# Sosondowah ankyrin repeat domain family member C (Sowahc) in Rattus norvegicus

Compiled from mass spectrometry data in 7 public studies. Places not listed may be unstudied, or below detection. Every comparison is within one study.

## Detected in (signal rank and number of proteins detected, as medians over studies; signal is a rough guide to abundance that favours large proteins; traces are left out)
INS-1 cells; rank 2900 of 5000 (1 study)
spinal cord; rank 3700 of 7100 (1 study)
NR8383 cells; rank 3700 of 6000 (1 study)
testis; rank 3900 of 5600 (1 study)
neurointermediate lobe of pituitary; rank 4700 of 7000 (1 study)
INS-1E cells; rank 6700 of 10000 (1 study)

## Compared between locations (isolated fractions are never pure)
cytoplasm vs total lysate — Rattus norvegicus INS-1E cells — 2.3-fold higher (n=3)

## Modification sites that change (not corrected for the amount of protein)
S207 phosphorylation (M0R7U6): cyclosporine A (3 days) vs saline vehicle — kidney of Wistar rats — 1.6-fold higher (n=4)
S207 phosphorylation (M0R7U6): cyclosporine A (3 weeks) vs saline vehicle — kidney of Wistar rats — 1.5-fold higher (n=4)